IGK (IGK protein), Bos taurus [Q05B55]

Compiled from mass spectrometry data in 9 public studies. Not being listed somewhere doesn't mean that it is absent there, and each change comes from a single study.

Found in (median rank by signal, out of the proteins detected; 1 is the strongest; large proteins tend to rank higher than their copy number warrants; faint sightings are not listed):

milk (Bos mutus with Bos taurus) — #44 of 410 (1 study)
milk — #46 of 290 (2 studies, 27 to 65)
submandibular gland — #220 of 3100 (1 study)
cumulus cells — #700 of 2100 (1 study)
cerebral cortex — #800 of 1200 (1 study)
rumen epithelium — #1300 of 3000 (1 study)
kidney — #1800 of 5200 (1 study)
arcuate nucleus — #2400 of 4300 (1 study)

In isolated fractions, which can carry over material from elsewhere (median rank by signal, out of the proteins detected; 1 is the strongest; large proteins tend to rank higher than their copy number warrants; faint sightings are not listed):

ovarian medulla, decellularized extracellular matrix — #160 of 2200 (1 study)
endometrium, decellularized extracellular matrix — #160 of 1900 (1 study)
oviduct, decellularized extracellular matrix — #250 of 2500 (1 study)
ovarian cortex, decellularized extracellular matrix — #270 of 1900 (1 study)

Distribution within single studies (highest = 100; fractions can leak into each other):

ovarian medulla decellularized extracellular matrix 100, endometrium decellularized extracellular matrix 83, oviduct decellularized extracellular matrix 52, ovarian cortex decellularized extracellular matrix 40

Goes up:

skimmed milk of mid-lactation Holstein cows; 5 days of high-intensity feed restriction vs before restriction: 1.6× (n=8)

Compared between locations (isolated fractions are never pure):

Bos taurus decellularized extracellular matrix; endometrium vs oviduct: 1.6× higher (n=10)
Bos taurus decellularized extracellular matrix; ovarian cortex vs ovarian medulla: 2.2× lower (n=10)